# Drosophila melanogaster spz – Protein spaetzle [P48607]

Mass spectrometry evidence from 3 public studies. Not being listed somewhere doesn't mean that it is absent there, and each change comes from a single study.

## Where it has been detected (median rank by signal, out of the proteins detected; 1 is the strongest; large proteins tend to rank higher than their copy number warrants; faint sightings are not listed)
- prepupa — #3300 of 6900 (1 study)
- testis — #3900 of 5700 (1 study)

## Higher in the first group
- salm knockdown vs wild type [indirect flight muscles of adult Drosophila melanogaster]: 1.9x (n=2)